Abca13 ATP-binding cassette sub-family A member 13 in Mus musculus

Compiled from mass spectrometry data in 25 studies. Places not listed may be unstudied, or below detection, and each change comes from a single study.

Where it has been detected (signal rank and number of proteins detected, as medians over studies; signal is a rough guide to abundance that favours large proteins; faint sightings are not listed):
• urine | rank 99 of 580 (5 studies, 66 to 270)
• tendon | rank 480 of 2300 (1 study)
• bone marrow neutrophils | rank 1200 of 4200 (1 study)
• cortical GFP-negative cells | rank 1200 of 3900 (2 studies, 650 to 1800)
• frontal cortex | rank 1400 of 4200 (1 study)
• mammary tumor cells | rank 1200 of 2700 (1 study)
• striatum | rank 2800 of 7800 (1 study)
• blood myeloid cells | rank 2500 of 6000 (1 study)
• pelvis | rank 3000 of 6100 (1 study)
• femur | rank 3100 of 6200 (1 study)
• MH22a cells | rank 3200 of 6300 (1 study)
• forearm bone | rank 3200 of 6400 (1 study)
• lung neutrophils | rank 2600 of 4200 (1 study)
• neural retina | rank 3300 of 5300 (1 study)
• retina | rank 3600 of 5400 (2 studies, 2900 to 4200)
• kidney | rank 4400 of 8100 (2 studies, 3300 to 5400)
• kidney tubules | rank 4200 of 6600 (1 study)
• brain | rank 4700 of 8200 (2 studies, 2300 to 7100)
• colon | rank 5700 of 8800 (1 study)
• liver | rank 7200 of 11000 (1 study)

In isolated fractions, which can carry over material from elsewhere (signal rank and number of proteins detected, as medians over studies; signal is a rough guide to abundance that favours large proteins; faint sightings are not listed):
• striatum, synaptosomes | rank 2300 of 7800 (1 study)

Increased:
• DSS colitis day 80 vs healthy, in decellularized extracellular matrix of colon from mice: 1.6-fold (n=5)
• CCDC134 knockout vs control sgRen, in Hoxb8-immortalized myeloid progenitors from C57BL/6 mice differentiated into macrophages in culture: 2.3-fold (n=4)

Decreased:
• ischemia-reperfusion injury vs sham, both on control diet, in kidney of male mice: 1.9-fold (n=3)
• proximal tubule megalin deletion vs Cre-negative control, before cardiac arrest and CPR, in 24 h urine collections from adult LRP2(fl/fl);apoE-Cre mice: 3.3-fold (n=2)

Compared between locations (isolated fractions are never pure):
• GFP-positive interneurons vs GFP-negative cells, both from sham mice, in Mus musculus: 1.6-fold lower (n=6)
• GFP-positive interneurons vs GFP-negative cells, both sham, in Mus musculus: 3.4-fold higher (n=6)
• kidney vs brain, in Mus musculus: 2-fold higher (n=2)